## Proteins in serum-free conditioned medium of human HBEC34-KT immortalized bronchial epithelial cells (1 to 275 of 1375)

HBEC34-KT is a human bronchial epithelial cell line immortalized with CDK4 and telomerase; it is not transformed and serves as a normal airway epithelial reference. The cells were kept for a day in serum-free keratinocyte medium without growth supplements. The proteins they released into that medium were then collected, digested and measured by isobaric-tag mass spectrometry.

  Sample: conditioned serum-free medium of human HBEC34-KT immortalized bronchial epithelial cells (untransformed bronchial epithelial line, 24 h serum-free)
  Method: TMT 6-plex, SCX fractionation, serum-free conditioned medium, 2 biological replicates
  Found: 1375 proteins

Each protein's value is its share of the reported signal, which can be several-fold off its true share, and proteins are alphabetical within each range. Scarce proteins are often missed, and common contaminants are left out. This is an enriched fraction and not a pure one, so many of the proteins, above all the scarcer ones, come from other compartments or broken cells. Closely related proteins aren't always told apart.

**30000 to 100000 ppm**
{"gene": "FN1", "name": "Fibronectin", "usual location": "secreted and extracellular space"}

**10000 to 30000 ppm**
{"gene": "ANXA2", "protein name": "Annexin A2", "usual location": "secreted and extracellular space"}
{"gene": "LAMA3", "protein name": "Laminin subunit alpha-3", "usual location": "secreted and extracellular space"}
{"gene": "LAMC2", "protein name": "Laminin subunit gamma-2", "usual location": "secreted and extracellular space"}
{"gene": "THBS1", "protein name": "Thrombospondin-1", "usual location": "secreted and cell surface"}

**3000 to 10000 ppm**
{"gene name": "ACTN1", "protein": "Alpha-actinin-1", "usual location": "cytoplasm and cytoskeleton"}
{"gene name": "ACTN4", "protein": "Alpha-actinin-4", "usual location": "nucleus and cytoplasm"}
{"gene name": "AGRN", "protein": "Agrin", "usual location": "secreted and extracellular space"}
{"gene name": "AHNAK", "protein": "Neuroblast differentiation-associated protein AHNAK", "usual location": "nucleus"}
{"gene name": "ANXA1", "protein": "Annexin A1", "usual location": "nucleus and cytoplasm"}
{"gene name": "APP", "protein": "Amyloid-beta precursor protein", "usual location": "cell membrane and membrane"}
{"gene name": "C3", "protein": "Complement C3", "usual location": "secreted and cell surface"}
{"gene name": "CALR", "protein": "Calreticulin", "usual location": "endoplasmic reticulum and cytoplasm"}
{"gene name": "CFI", "protein": "Complement factor I", "usual location": "secreted and extracellular space"}
{"gene name": "CLSTN1", "protein": "Calsyntenin-1", "usual location": "postsynaptic cell membrane and endoplasmic reticulum"}
{"gene name": "COL17A1", "protein": "Collagen alpha-1(XVII) chain", "usual location": "cell junction and hemidesmosome"}
{"gene name": "CST3", "protein": "Cystatin-C", "usual location": "secreted"}
{"gene name": "EEF2", "protein": "Elongation factor 2", "usual location": "cytoplasm and nucleus"}
{"gene name": "ENO1", "protein": "Alpha-enolase", "usual location": "cytoplasm and cell membrane"}
{"gene name": "FGFBP1", "protein": "Fibroblast growth factor-binding protein 1", "usual location": "secreted and extracellular space"}
{"gene name": "FLNA", "protein": "Filamin-A", "usual location": "cytoplasm and cell cortex"}
{"gene name": "FLNB", "protein": "Filamin-B", "usual location": "cytoplasm and cell cortex"}
{"gene name": "FST", "protein": "Follistatin", "usual location": "secreted and nucleus"}
{"gene name": "FSTL1", "protein": "Follistatin-related protein 1", "usual location": "secreted"}
{"gene name": "HSP90AA1", "protein": "Heat shock protein HSP 90-alpha", "usual location": "nucleus and cytoplasm"}
{"gene name": "HSP90B1", "protein": "Endoplasmin", "usual location": "endoplasmic reticulum and sarcoplasmic reticulum lumen"}
{"gene name": "HSPA4", "protein": "Heat shock 70 kDa protein 4", "usual location": "cytoplasm"}
{"gene name": "HSPA5", "protein": "Endoplasmic reticulum chaperone BiP", "usual location": "endoplasmic reticulum and melanosome"}
{"gene name": "HSPA8", "protein": "Heat shock cognate 71 kDa protein", "usual location": "cytoplasm and melanosome"}
{"gene name": "HSPG2", "protein": "Basement membrane-specific heparan sulfate proteoglycan core protein", "usual location": "secreted and extracellular space"}
{"gene name": "IGFBP7", "protein": "Insulin-like growth factor-binding protein 7", "usual location": "secreted"}
{"gene name": "LAMB1", "protein": "Laminin subunit beta-1", "usual location": "secreted and extracellular space"}
{"gene name": "LAMB3", "protein": "Laminin subunit beta-3", "usual location": "secreted and extracellular space"}
{"gene name": "LAMC1", "protein": "Laminin subunit gamma-1", "usual location": "secreted and extracellular space"}
{"gene name": "LDHA", "protein": "L-lactate dehydrogenase A chain", "usual location": "cytoplasm"}
{"gene name": "LGALS1", "protein": "Galectin-1", "usual location": "secreted and extracellular space"}
{"gene name": "LMNA", "protein": "Prelamin-A/C", "usual location": "nucleus and nucleoplasm"}
{"gene name": "MYH9", "protein": "Myosin-9", "usual location": "cytoplasm and cytoskeleton"}
{"gene name": "NCL", "protein": "Nucleolin", "usual location": "nucleus and nucleolus"}
{"gene name": "NUCB1", "protein": "Nucleobindin-1", "usual location": "Golgi and cytoplasm"}
{"gene name": "P4HB", "protein": "Protein disulfide-isomerase", "usual location": "endoplasmic reticulum and melanosome"}
{"gene name": "PDIA3", "protein": "Protein disulfide-isomerase A3", "usual location": "endoplasmic reticulum and melanosome"}
{"gene name": "PDIA4", "protein": "Protein disulfide-isomerase A4", "usual location": "endoplasmic reticulum and melanosome"}
{"gene name": "PGK1", "protein": "Phosphoglycerate kinase 1", "usual location": "cytoplasm and cytosol"}
{"gene name": "PKM2", "protein": "Pyruvate kinase isozymes M1/M2", "usual location": ""}
{"gene name": "PLEC1", "protein": "Plectin-1", "usual location": ""}
{"gene name": "S100A2", "protein": "Protein S100-A2", "usual location": ""}
{"gene name": "SERPINB5", "protein": "Serpin B5", "usual location": "secreted and extracellular space"}
{"gene name": "SERPINE1", "protein": "Plasminogen activator inhibitor 1", "usual location": "secreted"}
{"gene name": "SFN", "protein": "14-3-3 protein sigma", "usual location": "cytoplasm and nucleus"}
{"gene name": "SPARC", "protein": "SPARC", "usual location": "secreted and extracellular space"}
{"gene name": "SPTAN1", "protein": "Spectrin alpha chain, non-erythrocytic 1", "usual location": "cytoplasm and cytoskeleton"}
{"gene name": "TGFBI", "protein": "Transforming growth factor-beta-induced protein ig-h3", "usual location": "secreted and extracellular space"}
{"gene name": "TPM1", "protein": "Tropomyosin alpha-1 chain", "usual location": "cytoplasm and cytoskeleton"}
{"gene name": "TPM4", "protein": "Tropomyosin alpha-4 chain", "usual location": "cytoplasm and cytoskeleton"}
{"gene name": "VCP", "protein": "Transitional endoplasmic reticulum ATPase", "usual location": "cytoplasm and cytosol"}
{"gene name": "VIM", "protein": "Vimentin", "usual location": "cytoplasm and cytoskeleton"}

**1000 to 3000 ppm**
{"symbol": "ACTA2", "name": "Actin, aortic smooth muscle", "usual location": "cytoplasm and cytoskeleton"}
{"symbol": "ADAM10", "name": "Disintegrin and metalloproteinase domain-containing protein 10", "usual location": "cell membrane and Golgi"}
{"symbol": "AHCY", "name": "Adenosylhomocysteinase", "usual location": "cytoplasm and melanosome"}
{"symbol": "ALCAM", "name": "CD166 antigen", "usual location": "cell membrane and cell projection"}
{"symbol": "ALDOA", "name": "Fructose-bisphosphate aldolase A", "usual location": "cytoplasm and myofibril"}
{"symbol": "ANXA3", "name": "Annexin A3", "usual location": ""}
{"symbol": "ANXA5", "name": "Annexin A5", "usual location": ""}
{"symbol": "ANXA8L2", "name": "Annexin A8-like protein 2", "usual location": ""}
{"symbol": "APLP2", "name": "Amyloid beta precursor like protein 2", "usual location": "cell membrane and nucleus"}
{"symbol": "AREG", "name": "Amphiregulin", "usual location": "membrane"}
{"symbol": "ARHGDIA", "name": "Rho GDP-dissociation inhibitor 1", "usual location": "cytoplasm"}
{"symbol": "ATRN", "name": "Attractin", "usual location": "cell membrane and secreted"}
{"symbol": "CALU", "name": "Calumenin", "usual location": "endoplasmic reticulum and Golgi"}
{"symbol": "CANX", "name": "Calnexin", "usual location": "endoplasmic reticulum and mitochondrion"}
{"symbol": "CAP1", "name": "Adenylyl cyclase-associated protein 1", "usual location": "cell membrane"}
{"symbol": "CAST", "name": "Calpastatin", "usual location": ""}
{"symbol": "CCT5", "name": "T-complex protein 1 subunit epsilon", "usual location": "cytoplasm and cytoskeleton"}
{"symbol": "CD44", "name": "CD44 antigen", "usual location": "cell membrane and cell projection"}
{"symbol": "CDH3", "name": "Cadherin-3", "usual location": "cell membrane"}
{"symbol": "CFL1", "name": "Cofilin-1", "usual location": "nucleus and cytoplasm"}
{"symbol": "CLTC", "name": "Clathrin heavy chain 1", "usual location": "cytoplasmic vesicle membrane and membrane"}
{"symbol": "CNDP2", "name": "Cytosolic non-specific dipeptidase", "usual location": "cytoplasm"}
{"symbol": "COL4A2", "name": "Collagen alpha-2(IV) chain", "usual location": "secreted and extracellular space"}
{"symbol": "CORO1C", "name": "Coronin-1C", "usual location": "cell membrane and cell projection"}
{"symbol": "CRKL", "name": "Crk-like protein", "usual location": ""}
{"symbol": "CTSB", "name": "Cathepsin B", "usual location": "lysosome and melanosome"}
{"symbol": "DKK3", "name": "Dickkopf-related protein 3", "usual location": "secreted"}
{"symbol": "DSG2", "name": "Desmoglein-2", "usual location": "cell membrane and cell junction"}
{"symbol": "DSTN", "name": "Destrin", "usual location": ""}
{"symbol": "EEF1D", "name": "Elongation factor 1-delta", "usual location": "nucleus"}
{"symbol": "EFEMP1", "name": "EGF-containing fibulin-like extracellular matrix protein 1", "usual location": "secreted and extracellular space"}
{"symbol": "EFHD2", "name": "EF-hand domain-containing protein D2", "usual location": "membrane raft"}
{"symbol": "EIF4A1", "name": "Eukaryotic initiation factor 4A-I", "usual location": "cytoplasm and perinuclear region"}
{"symbol": "ERO1L", "name": "ERO1-like protein alpha", "usual location": ""}
{"symbol": "FASN", "name": "Fatty acid synthase", "usual location": "cytoplasm and melanosome"}
{"symbol": "FLRT2", "name": "Leucine-rich repeat transmembrane protein FLRT2", "usual location": "cell membrane and endoplasmic reticulum"}
{"symbol": "FSCN1", "name": "Fascin", "usual location": "cytoplasm and cytosol"}
{"symbol": "GAPDH", "name": "Glyceraldehyde-3-phosphate dehydrogenase", "usual location": "cytoplasm and cytosol"}
{"symbol": "GM2A", "name": "Ganglioside GM2 activator", "usual location": "lysosome"}
{"symbol": "GPC1", "name": "Glypican-1", "usual location": "cell membrane and endosome"}
{"symbol": "GPX3", "name": "Glutathione peroxidase 3", "usual location": "secreted"}
{"symbol": "GSN", "name": "Gelsolin", "usual location": "cytoplasm and cytoskeleton"}
{"symbol": "GSS", "name": "Glutathione synthetase", "usual location": ""}
{"symbol": "GSTP1", "name": "Glutathione S-transferase P", "usual location": "cytoplasm and mitochondrion"}
{"symbol": "HNRNPA1", "name": "Heterogeneous nuclear ribonucleoprotein A1", "usual location": "nucleus and cytoplasm"}
{"symbol": "HNRNPA2B1", "name": "Heterogeneous nuclear ribonucleoproteins A2/B1", "usual location": "nucleus and nucleoplasm"}
{"symbol": "HPR/HP", "name": "Haptoglobin-related protein", "usual location": "secreted"}
{"symbol": "HSP90AB1", "name": "Heat shock protein HSP 90-beta", "usual location": "cytoplasm and melanosome"}
{"symbol": "HSPD1", "name": "60 kDa heat shock protein, mitochondrial", "usual location": "mitochondrion"}
{"symbol": "HTRA1", "name": "Serine protease HTRA1", "usual location": "cell membrane and secreted"}
{"symbol": "HYOU1", "name": "Hypoxia up-regulated protein 1", "usual location": "endoplasmic reticulum"}
{"symbol": "INHBA", "name": "Inhibin beta A chain", "usual location": "secreted"}
{"symbol": "ITGB1", "name": "Integrin beta-1", "usual location": "cell membrane and cell projection"}
{"symbol": "JAG1", "name": "Protein jagged-1", "usual location": "membrane and cell membrane"}
{"symbol": "KLK10", "name": "Kallikrein-10", "usual location": "secreted"}
{"symbol": "LAMA5", "name": "Laminin subunit alpha-5", "usual location": "secreted and extracellular space"}
{"symbol": "LDHB", "name": "L-lactate dehydrogenase B chain", "usual location": "cytoplasm and mitochondrion"}
{"symbol": "LDLR", "name": "Low-density lipoprotein receptor", "usual location": "cell membrane and membrane"}
{"symbol": "LGALS3", "name": "Galectin-3", "usual location": "cytoplasm and nucleus"}
{"symbol": "LGALS3BP", "name": "Galectin-3-binding protein", "usual location": "secreted and extracellular space"}
{"symbol": "LIMA1", "name": "LIM domain and actin-binding protein 1", "usual location": "cytoplasm and cell junction"}
{"symbol": "LOXL2/ENTPD4", "name": "Lysyl oxidase homolog 2", "usual location": "secreted and extracellular space"}
{"symbol": "MANF", "name": "Mesencephalic astrocyte-derived neurotrophic factor", "usual location": "secreted and endoplasmic reticulum"}
{"symbol": "MAP1B", "name": "Microtubule-associated protein 1B", "usual location": "cytoplasm and cytoskeleton"}
{"symbol": "MET", "name": "Hepatocyte growth factor receptor", "usual location": "membrane and secreted"}
{"symbol": "MMP2", "name": "72 kDa type IV collagenase", "usual location": "secreted and extracellular space"}
{"symbol": "MSN", "name": "Moesin", "usual location": "cell membrane and cytoplasm"}
{"symbol": "MYL12B", "name": "Myosin regulatory light chain 12B", "usual location": ""}
{"symbol": "MYL6/MYL6B", "name": "Myosin light polypeptide 6", "usual location": ""}
{"symbol": "NPM1", "name": "Nucleophosmin", "usual location": "nucleus and nucleolus"}
{"symbol": "NRCAM", "name": "Neuronal cell adhesion molecule", "usual location": "cell membrane and cell projection"}
{"symbol": "NUDC", "name": "Nuclear migration protein nudC", "usual location": "cytoplasm and cytoskeleton"}
{"symbol": "PA2G4", "name": "Proliferation-associated protein 2G4", "usual location": "cytoplasm and nucleus"}
{"symbol": "PABPC1", "name": "Polyadenylate-binding protein 1", "usual location": "cytoplasm and stress granule"}
{"symbol": "PAM", "name": "Peptidyl-glycine alpha-amidating monooxygenase", "usual location": "cytoplasmic vesicle and secretory vesicle membrane"}
{"symbol": "PCSK9", "name": "Proprotein convertase subtilisin/kexin type 9", "usual location": "cytoplasm and secreted"}
{"symbol": "PDCD6IP", "name": "Programmed cell death 6-interacting protein", "usual location": "cytoplasm and cytosol"}
{"symbol": "PDIA6", "name": "Protein disulfide-isomerase A6", "usual location": "endoplasmic reticulum and cell membrane"}
{"symbol": "PFN1", "name": "Profilin-1", "usual location": "cytoplasm and cytoskeleton"}
{"symbol": "PLAU", "name": "Urokinase-type plasminogen activator", "usual location": "secreted"}
{"symbol": "PLOD2", "name": "Procollagen-lysine,2-oxoglutarate 5-dioxygenase 2", "usual location": "rough endoplasmic reticulum membrane"}
{"symbol": "PPA1", "name": "Inorganic pyrophosphatase", "usual location": "cytoplasm"}
{"symbol": "PPIA", "name": "Peptidyl-prolyl cis-trans isomerase A", "usual location": "cytoplasm and secreted"}
{"symbol": "PPIB", "name": "Peptidyl-prolyl cis-trans isomerase B", "usual location": "virion and endoplasmic reticulum"}
{"symbol": "PPM1G", "name": "Protein phosphatase 1G", "usual location": "cytoplasm and membrane"}
{"symbol": "PRDX1", "name": "Peroxiredoxin-1", "usual location": "cytoplasm and melanosome"}
{"symbol": "PRDX5", "name": "Peroxiredoxin-5, mitochondrial", "usual location": "mitochondrion and cytoplasm"}
{"symbol": "PRKCSH", "name": "Glucosidase 2 subunit beta", "usual location": "endoplasmic reticulum"}
{"symbol": "PSAP", "name": "Prosaposin", "usual location": "lysosome and secreted"}
{"symbol": "PTPRF", "name": "Receptor-type tyrosine-protein phosphatase F", "usual location": "membrane"}
{"symbol": "PXDN", "name": "Peroxidasin homolog", "usual location": "secreted and extracellular space"}
{"symbol": "QSOX1", "name": "Sulfhydryl oxidase 1", "usual location": "Golgi and secreted"}
{"symbol": "RDX", "name": "Radixin", "usual location": "cell membrane and cytoplasm"}
{"symbol": "RPLP2", "name": "Large ribosomal subunit protein P2", "usual location": ""}
{"symbol": "S100A10", "name": "Protein S100-A10", "usual location": ""}
{"symbol": "S100A6", "name": "Protein S100-A6", "usual location": "nucleus and cytoplasm"}
{"symbol": "SDC4", "name": "Syndecan-4", "usual location": "membrane and secreted"}
{"symbol": "SDF4", "name": "45 kDa calcium-binding protein", "usual location": "Golgi and cytoplasm"}
{"symbol": "SEMA4B", "name": "Semaphorin-4B", "usual location": "membrane"}
{"symbol": "SERPINB2", "name": "Plasminogen activator inhibitor 2", "usual location": "cytoplasm and secreted"}
{"symbol": "SERPINE2", "name": "Glia-derived nexin", "usual location": "secreted and extracellular space"}
{"symbol": "SND1", "name": "Staphylococcal nuclease domain-containing protein 1", "usual location": "cytoplasm and nucleus"}
{"symbol": "SPINT1", "name": "Kunitz-type protease inhibitor 1", "usual location": "secreted and cytoplasm"}
{"symbol": "SPOCK1", "name": "Testican-1", "usual location": "secreted and extracellular space"}
{"symbol": "SPTBN1", "name": "Spectrin beta chain, non-erythrocytic 1", "usual location": "cytoplasm and cytoskeleton"}
{"symbol": "STIP1", "name": "Stress-induced-phosphoprotein 1", "usual location": "cytoplasm and nucleus"}
{"symbol": "TAGLN2", "name": "Transgelin-2", "usual location": ""}
{"symbol": "TALDO1", "name": "Transaldolase", "usual location": "nucleus and cytoplasm"}
{"symbol": "TIMP1", "name": "Metalloproteinase inhibitor 1", "usual location": "secreted"}
{"symbol": "TINAGL1", "name": "Tubulointerstitial nephritis antigen-like", "usual location": "secreted"}
{"symbol": "TKT", "name": "Transketolase", "usual location": ""}
{"symbol": "TLN1", "name": "Talin-1", "usual location": "cell projection and ruffle membrane"}
{"symbol": "TPI1", "name": "Triosephosphate isomerase", "usual location": "cytoplasm"}
{"symbol": "TPM3", "name": "Tropomyosin alpha-3 chain", "usual location": "cytoplasm and cytoskeleton"}
{"symbol": "TPT1", "name": "Translationally-controlled tumor protein", "usual location": "cytoplasm"}
{"symbol": "TUBA4A", "name": "Tubulin alpha-4A chain", "usual location": "cytoplasm and cytoskeleton"}
{"symbol": "TUBB2C", "name": "Tubulin beta-2C chain", "usual location": ""}
{"symbol": "TXNDC5", "name": "Thioredoxin domain-containing protein 5", "usual location": "endoplasmic reticulum"}
{"symbol": "UBA1", "name": "Ubiquitin-like modifier-activating enzyme 1", "usual location": "cytoplasm and mitochondrion"}
{"symbol": "UBC/RPS27A/UBB", "name": "Polyubiquitin-C", "usual location": "cytoplasm and nucleus"}
{"symbol": "VCL", "name": "Vinculin", "usual location": "cell membrane and cell junction"}
{"symbol": "VGF", "name": "Neurosecretory protein VGF", "usual location": "secreted and cytoplasmic vesicle"}
{"symbol": "WDR1", "name": "WD repeat-containing protein 1", "usual location": "cytoplasm and cytoskeleton"}
{"symbol": "YWHAE", "name": "14-3-3 protein epsilon", "usual location": "nucleus and cytoplasm"}
{"symbol": "YWHAZ", "name": "14-3-3 protein zeta/delta", "usual location": "cytoplasm and melanosome"}

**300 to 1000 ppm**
{"symbol": "ACLY", "protein": "ATP-citrate synthase", "usual location": "cytoplasm and cytosol"}
{"symbol": "ACTB", "protein": "Actin, cytoplasmic 1", "usual location": "cytoplasm and cytoskeleton"}
{"symbol": "ADAM9", "protein": "Disintegrin and metalloproteinase domain-containing protein 9", "usual location": "cell membrane and secreted"}
{"symbol": "AHNAK2", "protein": "Protein AHNAK2", "usual location": "nucleus"}
{"symbol": "AKR1B1", "protein": "Aldo-keto reductase family 1 member B1", "usual location": "cytoplasm"}
{"symbol": "ALDOC", "protein": "Fructose-bisphosphate aldolase C", "usual location": ""}
{"symbol": "ANXA6", "protein": "Annexin A6", "usual location": "cytoplasm and melanosome"}
{"symbol": "B2M", "protein": "Beta-2-microglobulin", "usual location": "secreted and cell surface"}
{"symbol": "B4GALT1", "protein": "Beta-1,4-galactosyltransferase 1", "usual location": "Golgi and cell membrane"}
{"symbol": "CCT8", "protein": "T-complex protein 1 subunit theta", "usual location": "cytoplasm and cytoskeleton"}
{"symbol": "CD109", "protein": "CD109 antigen", "usual location": "cell membrane"}
{"symbol": "CDH1", "protein": "Cadherin-1", "usual location": "cell junction and adherens junction"}
{"symbol": "CKB", "protein": "Creatine kinase B-type", "usual location": "cytoplasm and cytosol"}
{"symbol": "CLSTN3", "protein": "Calsyntenin-3", "usual location": "postsynaptic cell membrane and endoplasmic reticulum"}
{"symbol": "CTSD", "protein": "Cathepsin D", "usual location": "lysosome and melanosome"}
{"symbol": "CTTN", "protein": "Src substrate cortactin", "usual location": "cytoplasm and cytoskeleton"}
{"symbol": "CXCL1", "protein": "Growth-regulated alpha protein", "usual location": "secreted"}
{"symbol": "DAG1", "protein": "Dystroglycan 1", "usual location": "secreted and extracellular space"}
{"symbol": "DDB1", "protein": "DNA damage-binding protein 1", "usual location": "cytoplasm and nucleus"}
{"symbol": "DPYSL2", "protein": "Dihydropyrimidinase-related protein 2", "usual location": "cytoplasm and cytosol"}
{"symbol": "DPYSL3", "protein": "Dihydropyrimidinase-related protein 3", "usual location": "cytoplasm and cell projection"}
{"symbol": "ECM1", "protein": "Extracellular matrix protein 1", "usual location": "secreted and extracellular space"}
{"symbol": "EEF1A1", "protein": "Elongation factor 1-alpha 1", "usual location": "cytoplasm and nucleus"}
{"symbol": "EEF1A2", "protein": "Elongation factor 1-alpha 2", "usual location": "endoplasmic reticulum"}
{"symbol": "EEF1B2", "protein": "Elongation factor 1-beta", "usual location": ""}
{"symbol": "EEF1G", "protein": "Elongation factor 1-gamma", "usual location": ""}
{"symbol": "EFNB1", "protein": "Ephrin-B1", "usual location": "cell membrane and membrane raft"}
{"symbol": "EIF3A", "protein": "Eukaryotic translation initiation factor 3 subunit A", "usual location": "cytoplasm"}
{"symbol": "EIF4B", "protein": "Eukaryotic translation initiation factor 4B", "usual location": ""}
{"symbol": "EIF5A", "protein": "Eukaryotic translation initiation factor 5A-1", "usual location": "cytoplasm and nucleus"}
{"symbol": "EZR", "protein": "Ezrin", "usual location": "apical cell membrane and cell projection"}
{"symbol": "FAT1", "protein": "Protocadherin Fat 1", "usual location": "cell membrane and nucleus"}
{"symbol": "FKBP4", "protein": "Peptidyl-prolyl cis-trans isomerase FKBP4", "usual location": "cytoplasm and cytosol"}
{"symbol": "G6PD", "protein": "Glucose-6-phosphate 1-dehydrogenase", "usual location": "cytoplasm and cytosol"}
{"symbol": "GAA", "protein": "Lysosomal alpha-glucosidase", "usual location": "lysosome"}
{"symbol": "GALNT2", "protein": "Polypeptide N-acetylgalactosaminyltransferase 2", "usual location": "Golgi and secreted"}
{"symbol": "GANAB", "protein": "Neutral alpha-glucosidase AB", "usual location": "endoplasmic reticulum and Golgi"}
{"symbol": "GDI1", "protein": "Rab GDP dissociation inhibitor alpha", "usual location": "cytoplasm and Golgi"}
{"symbol": "GDI2", "protein": "Rab GDP dissociation inhibitor beta", "usual location": "cytoplasm and membrane"}
{"symbol": "GLG1", "protein": "Golgi apparatus protein 1", "usual location": "Golgi and cytoplasm"}
{"symbol": "GNB2L1", "protein": "38 kDa protein", "usual location": ""}
{"symbol": "GPI", "protein": "Glucose-6-phosphate isomerase", "usual location": "cytoplasm and secreted"}
{"symbol": "GSTO1", "protein": "Glutathione S-transferase omega-1", "usual location": "cytoplasm and cytosol"}
{"symbol": "HDGF", "protein": "Hepatoma-derived growth factor", "usual location": "nucleus and cytoplasm"}
{"symbol": "HNRNPC", "protein": "Heterogeneous nuclear ribonucleoproteins C1/C2", "usual location": "nucleus"}
{"symbol": "HSPE1", "protein": "10 kDa heat shock protein, mitochondrial", "usual location": "mitochondrion"}
{"symbol": "HSPH1", "protein": "Heat shock protein 105 kDa", "usual location": "cytoplasm"}
{"symbol": "IDH1", "protein": "Isocitrate dehydrogenase [NADP] cytoplasmic", "usual location": "cytoplasm and cytosol"}
{"symbol": "IGFBP2", "protein": "Insulin-like growth factor-binding protein 2", "usual location": "secreted"}
{"symbol": "IGFBPL1", "protein": "Insulin-like growth factor-binding protein-like 1", "usual location": "secreted"}
{"symbol": "ILF3", "protein": "Interleukin enhancer-binding factor 3", "usual location": "nucleus and nucleolus"}
{"symbol": "IPI:IPI00784614.1", "protein": "septin 9 isoform a", "usual location": ""}
{"symbol": "IPI:IPI00807428.1", "protein": "Putative uncharacterized protein", "usual location": ""}
{"symbol": "ITGA6", "protein": "Integrin alpha-6", "usual location": "cell membrane"}
{"symbol": "ITGB4", "protein": "Integrin beta-4", "usual location": "cell membrane and cell junction"}
{"symbol": "KHSRP", "protein": "Far upstream element-binding protein 2", "usual location": "nucleus and cytoplasm"}
{"symbol": "KTN1", "protein": "Kinectin", "usual location": "endoplasmic reticulum"}
{"symbol": "MAP4", "protein": "Microtubule-associated protein 4", "usual location": "cytoplasm and cytoskeleton"}
{"symbol": "MMP14", "protein": "Matrix metalloproteinase-14", "usual location": "cell membrane and melanosome"}
{"symbol": "MT1G", "protein": "Metallothionein-1G", "usual location": ""}
{"symbol": "NEO1", "protein": "Neogenin", "usual location": "cell membrane"}
{"symbol": "NME1", "protein": "Nucleoside diphosphate kinase A", "usual location": "cytoplasm and nucleus"}
{"symbol": "NPC2", "protein": "NPC intracellular cholesterol transporter 2", "usual location": "secreted and endoplasmic reticulum"}
{"symbol": "NUMA1", "protein": "Nuclear mitotic apparatus protein 1", "usual location": "nucleus and nucleoplasm"}
{"symbol": "PARK7", "protein": "Parkinson disease protein 7", "usual location": "cell membrane and cytoplasm"}
{"symbol": "PCDH1", "protein": "Protocadherin-1", "usual location": "cell junction and cell membrane"}
{"symbol": "PDLIM1", "protein": "PDZ and LIM domain protein 1", "usual location": "cytoplasm and cytoskeleton"}
{"symbol": "PGAM1", "protein": "Phosphoglycerate mutase 1", "usual location": ""}
{"symbol": "PLS3", "protein": "Plastin-3", "usual location": "cytoplasm"}
{"symbol": "PRMT1", "protein": "Protein arginine N-methyltransferase 1", "usual location": "nucleus and nucleoplasm"}
{"symbol": "PSMA3", "protein": "Proteasome subunit alpha type-3", "usual location": "cytoplasm and nucleus"}
{"symbol": "PSMA6", "protein": "Proteasome subunit alpha type-6", "usual location": "cytoplasm and nucleus"}
{"symbol": "PSMA7", "protein": "Proteasome subunit alpha type-7", "usual location": "cytoplasm and nucleus"}
{"symbol": "PTK7", "protein": "Inactive tyrosine-protein kinase 7", "usual location": "membrane and cell junction"}
{"symbol": "PTPRK", "protein": "Receptor-type tyrosine-protein phosphatase kappa", "usual location": "cell junction and adherens junction"}
{"symbol": "RBMX", "protein": "RNA-binding motif protein, X chromosome", "usual location": "nucleus"}
{"symbol": "RELN", "protein": "Reelin", "usual location": "secreted and extracellular space"}
{"symbol": "RNH1", "protein": "Ribonuclease inhibitor", "usual location": "cytoplasm and nucleus"}
{"symbol": "ROBO1", "protein": "Roundabout homolog 1", "usual location": "cell membrane and cell projection"}
{"symbol": "RTKN", "protein": "Rhotekin", "usual location": ""}
{"symbol": "S100A11", "protein": "Protein S100-A11", "usual location": "cytoplasm and nucleus"}
{"symbol": "S100A9", "protein": "Protein S100-A9", "usual location": "secreted and cytoplasm"}
{"symbol": "SERPINF1", "protein": "Pigment epithelium-derived factor", "usual location": "secreted and melanosome"}
{"symbol": "SIRPA", "protein": "Tyrosine-protein phosphatase non-receptor type substrate 1", "usual location": "membrane"}
{"symbol": "SSB", "protein": "Lupus La protein", "usual location": "nucleus"}
{"symbol": "STRAP", "protein": "Serine-threonine kinase receptor-associated protein", "usual location": "cytoplasm and nucleus"}
{"symbol": "TIMP2", "protein": "Metalloproteinase inhibitor 2", "usual location": "secreted"}
{"symbol": "TNC", "protein": "Tenascin", "usual location": "secreted and extracellular space"}
{"symbol": "TXN", "protein": "Thioredoxin", "usual location": "nucleus and cytoplasm"}
{"symbol": "XRCC5", "protein": "X-ray repair cross-complementing protein 5", "usual location": "nucleus and nucleolus"}
{"symbol": "XRCC6", "protein": "X-ray repair cross-complementing protein 6", "usual location": "nucleus and chromosome"}
{"symbol": "YWHAG", "protein": "14-3-3 protein gamma", "usual location": "cytoplasm and cytosol"}
{"symbol": "YWHAQ", "protein": "14-3-3 protein theta", "usual location": "cytoplasm"}

The most abundant proteins are extracellular matrix and basement-membrane components: fibronectin, thrombospondin-1, agrin, perlecan and the laminin-332 chains (LAMA3, LAMB3, LAMC2) typical of basal airway epithelium. Alongside them, cytoskeletal, chaperone and glycolytic proteins such as filamins, HSP90 and enolase are prominent, probably from cells that lysed or shed vesicles. Conditioned medium therefore mixes truly secreted proteins with intracellular ones.